Effect of antimycin A on the Saccharomyces cerevisiae proteome after 20 h of glucose starvation

Budding yeast were kept for 20 hours in glucose-free synthetic medium, with or without antimycin A. Antimycin A blocks complex III of the respiratory chain. Cells that cannot respire during glucose withdrawal survive quiescence poorly and age prematurely.

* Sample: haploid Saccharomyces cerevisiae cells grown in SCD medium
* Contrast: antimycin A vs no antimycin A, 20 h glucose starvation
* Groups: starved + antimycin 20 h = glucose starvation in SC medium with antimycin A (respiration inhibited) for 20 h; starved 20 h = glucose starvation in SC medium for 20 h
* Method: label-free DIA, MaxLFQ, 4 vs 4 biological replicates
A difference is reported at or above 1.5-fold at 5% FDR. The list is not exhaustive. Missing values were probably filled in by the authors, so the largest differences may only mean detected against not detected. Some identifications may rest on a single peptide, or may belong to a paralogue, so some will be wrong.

Of 3308 proteins tested, 43 were higher and 70 lower in “starved + antimycin 20 h” than in “starved 20 h”.

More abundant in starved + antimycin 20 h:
Protein MLF3 (MLF3): 5.7-fold, 4/4 agree; Adenine deaminase (AAH1): 4.8-fold, 4/4 agree; Histidine permease (HIP1): 4.3-fold, 4/4 agree; Ornithine decarboxylase (SPE1): 3.8-fold, 4/4 agree; Myo-inositol transporter 1 (ITR1): 3.5-fold, 4/4 agree; Uridine permease (FUI1): 3.4-fold, 4/4 agree; Zinc finger protein MSN4 (MSN4): 3.4-fold, 4/4 agree; Vitamin H transporter (VHT1): 3.3-fold, 4/4 agree; Low-affinity Fe(2+) transport protein (FET4): 3.2-fold, 4/4 agree; High-affinity nicotinic acid transporter (TNA1): 3.2-fold, 4/4 agree; Purine-cytosine permease FCY2 (FCY2): 3-fold, 4/4 agree; INA1: 2.8-fold, 4/4 agree; Transcriptional regulatory protein DOT6 (DOT6): 2.7-fold, 4/4 agree; Zinc-regulated transporter 1 (ZRT1): 2.6-fold, 4/4 agree; Leu/Val/Ile amino-acid permease (BAP2): 2.6-fold, 4/4 agree; PRM5: 2.3-fold, 4/4 agree.
Valine/tyrosine/tryptophan amino-acid permease 1 (TAT1): 2.2-fold, 4/4 agree; Flavin carrier protein 1 (FLC1): 2.2-fold, 4/4 agree; Assembly-complementing factor 4 (ACF4): 2.2-fold, 4/4 agree; S-adenosyl-L-methionine-dependent tRNA 4-demethylwyosine synthase (TYW1): 2.2-fold, 4/4 agree; Lysine-specific permease (LYP1): 2.2-fold, 4/4 agree; Choline transporter (HNM1): 2.2-fold, 4/4 agree; Ribonucleoside-diphosphate reductase large chain 1 (RNR1): 2.1-fold, 4/4 agree; 5-aminolevulinate synthase, mitochondrial (HEM1): 2.1-fold, 4/4 agree; PAB1-binding protein 2 (PBP2): 2.1-fold, 4/4 agree; STE2: 2.1-fold, 4/4 agree; DRE2: 2.1-fold, 4/4 agree; Glutathione-specific gamma-glutamylcyclotransferase (GCG1): 2-fold, 4/4 agree; ATG19: 1.9-fold, 4/4 agree; Delta(7)-sterol 5(6)-desaturase ERG3 (ERG3): 1.9-fold, 4/4 agree; Metallothionein expression activator (ACE2): 1.9-fold, 4/4 agree; AP-1-like transcription factor YAP1 (YAP1): 1.8-fold, 4/4 agree.
Protein SST2 (SST2): 1.8-fold, 4/4 agree; Sphingoid long chain base kinase 4 (LCB4): 1.8-fold, 4/4 agree; Lanosterol 14-alpha demethylase CYP51 (ERG11): 1.8-fold, 4/4 agree; Plasma membrane iron permease (FTR1): 1.7-fold, 4/4 agree; Beta-glucan synthesis-associated protein KRE6 (KRE6): 1.7-fold, 4/4 agree; BolA-like protein 1 (BOL1): 1.6-fold, 4/4 agree; Inner kinetochore subunit NKP1 (NKP1): 1.6-fold, 4/4 agree; Chitin synthase 3 (CHS3): 1.6-fold, 4/4 agree; Mannosyltransferase KTR6 (KTR6): 1.6-fold, 4/4 agree; Sulfite reductase [NADPH] flavoprotein component (MET10): 1.5-fold, 4/4 agree; Biotin synthase, mitochondrial (BIO2): 1.5-fold, 4/4 agree.

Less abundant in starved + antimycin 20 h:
TMA10: 84-fold, 4/4 agree; ADY2: 55-fold, 4/4 agree; SPG4: 39-fold, 4/4 agree; YNL194C: 35-fold, 4/4 agree; GRE1: 32-fold, 4/4 agree; CTA1: 21-fold, 4/4 agree; PCK1: 17-fold, 4/4 agree; SPS19: 17-fold, 4/4 agree; HXT5: 15-fold, 4/4 agree; ACS1: 14-fold, 4/4 agree; RGI2: 13-fold, 4/4 agree; AIM17: 10-fold, 4/4 agree; IDP2: 10-fold, 4/4 agree; FMP45: 9.8-fold, 4/4 agree; HSP30: 9.7-fold, 4/4 agree; ICL1: 9.1-fold, 4/4 agree; YNL195C: 8.7-fold, 4/4 agree; PAI3: 8.4-fold, 4/4 agree; LEE1: 8.3-fold, 4/4 agree.
MLS1: 8.2-fold, 4/4 agree; FOX2: 7.8-fold, 4/4 agree; ATO2: 7.8-fold, 4/4 agree; YAT2: 7.8-fold, 4/4 agree; MDH2: 7.1-fold, 4/4 agree; YNR034W-A: 6.8-fold, 4/4 agree; CRC1: 6.5-fold, 4/4 agree; ECI1: 6.3-fold, 4/4 agree; POT1: 5.8-fold, 4/4 agree; NQM1: 5.7-fold, 4/4 agree; BDH2: 5.3-fold, 4/4 agree; IGD1: 5.3-fold, 4/4 agree; FAA2: 4.8-fold, 4/4 agree; RGI1: 4.7-fold, 4/4 agree; ICL2: 4.6-fold, 4/4 agree; CAT2: 4.6-fold, 4/4 agree; ALD4: 4.6-fold, 4/4 agree; HBT1: 4.6-fold, 4/4 agree; HSP12: 4.3-fold, 4/4 agree.
OM45: 4-fold, 4/4 agree; GDH2: 4-fold, 4/4 agree; ATG8: 3.7-fold, 4/4 agree; MBR1: 3.6-fold, 4/4 agree; MSC1: 3.6-fold, 4/4 agree; PDH1: 3.6-fold, 4/4 agree; HSP26: 3.4-fold, 4/4 agree; ADH2: 3.1-fold, 4/4 agree; SSA4: 3-fold, 4/4 agree; POX1: 2.9-fold, 4/4 agree; PEX11: 2.8-fold, 4/4 agree; CYB2: 2.8-fold, 4/4 agree; ATO3: 2.7-fold, 4/4 agree; PUT1: 2.7-fold, 4/4 agree; CYC7: 2.6-fold, 4/4 agree; NCE102: 2.5-fold, 4/4 agree; ACH1: 2.4-fold, 4/4 agree; BAT2: 2.2-fold, 4/4 agree; STF2: 2.1-fold, 4/4 agree.
HMX1: 2-fold, 4/4 agree; TES1: 2-fold, 4/4 agree; RTN2: 2-fold, 4/4 agree; YHR097C: 2-fold, 4/4 agree; CIT2: 1.9-fold, 4/4 agree; GUT2: 1.9-fold, 4/4 agree; YDR262W: 1.8-fold, 4/4 agree; HSP104: 1.8-fold, 4/4 agree; HXK1: 1.7-fold, 4/4 agree; HFD1: 1.7-fold, 4/4 agree; RHO1: 1.6-fold, 4/4 agree; YDR514C: 1.6-fold, 4/4 agree; PRB1: 1.6-fold, 4/4 agree.

Without respiration, the starvation program is largely missing: catalase A, glyoxylate-cycle and gluconeogenic enzymes (ICL1, MLS1, PCK1, MDH2), peroxisomal beta-oxidation enzymes, HXT5 and SPG4 are all far lower. The proteins that are higher with antimycin A are mostly nutrient permeases and growth-associated proteins that normally fall in respiring starved cells.